Title: Os02g0767700 protein (Os02g0767700) in Oryza sativa

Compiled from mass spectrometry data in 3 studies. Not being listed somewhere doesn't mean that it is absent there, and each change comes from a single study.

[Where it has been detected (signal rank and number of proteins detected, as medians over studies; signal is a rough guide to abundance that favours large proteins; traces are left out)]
shoot: #1800 of 4300 (1 study)
shoot (Oryza sativa with Rhizoctonia solani): #1900 of 4300 (1 study)
seedling: #2300 of 4200 (1 study)
leaf: #3600 of 6200 (1 study)